Title: At2g25890 (Oleosin) in Arabidopsis thaliana

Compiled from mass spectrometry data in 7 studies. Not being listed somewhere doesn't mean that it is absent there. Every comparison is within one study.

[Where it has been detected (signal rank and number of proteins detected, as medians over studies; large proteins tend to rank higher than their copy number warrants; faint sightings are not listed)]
  dry seed  rank 69 of 2800 (1 study)
  seed  rank 620 of 4600 (2 studies, 600 to 640)
  mature pollen  rank 2600 of 3700 (1 study)

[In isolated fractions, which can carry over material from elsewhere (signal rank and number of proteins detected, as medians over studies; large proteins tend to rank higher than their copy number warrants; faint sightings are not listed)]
  seed, monosomes  rank 840 of 6300 (1 study)
  seed, polysomes  rank 1400 of 6400 (1 study)

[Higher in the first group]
  seeds of Arabidopsis thaliana accession Cvi-0 vs seeds of Arabidopsis thaliana accession Col-0; Cvi-0 vs Col-0, imbibed seeds, monosomal fraction: 4.3× (n=3)

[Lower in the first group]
  seeds of Arabidopsis thaliana Col-0; 48 h vs 26 h after imbibition: 3.7× (n=3)
  whole seedlings of Arabidopsis thaliana Col-0 grown 3 days in the dark; 24 h white light vs 0 h (etiolated): 3.3× (n=3)
  whole seedlings of Arabidopsis thaliana Col-0 grown 3 days in the dark; 48 h white light vs 0 h (etiolated): 6.6× (n=3)
  whole seedlings of Arabidopsis thaliana Col-0 grown 3 days in the dark; 72 h white light vs 0 h (etiolated): 6.9× (n=3)
  whole seedlings of Arabidopsis thaliana Col-0 grown 3 days in the dark; 96 h white light vs 0 h (etiolated): 8× (n=3)

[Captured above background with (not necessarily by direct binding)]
  anti-GFP pull-downs from Arabidopsis thaliana seedlings; GFP-AGO1 pull-down vs Col-0 (no GFP) control pull-down, both after 1 h at 37°C: 11× (n=4)